pde4d Phosphodiesterase in Danio rerio

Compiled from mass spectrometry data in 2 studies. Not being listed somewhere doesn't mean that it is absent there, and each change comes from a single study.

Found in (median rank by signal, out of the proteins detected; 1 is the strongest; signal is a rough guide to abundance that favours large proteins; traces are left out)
embryo — rank 5300 of 7700 (1 study)

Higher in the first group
zebrafish PAC2 embryonic cell line cultured cells; day 14 (stationary phase) vs day 8 (exponential phase): 1.9× (n=4)
zebrafish PAC2 embryonic cell line cultured cells; day 28 (late stationary phase) vs day 4 (early exponential phase): 2.6× (n=3)
zebrafish PAC2 embryonic cell line cultured cells; day 18 (early stationary phase) vs day 7 (mid-exponential phase): 3.6× (n=3)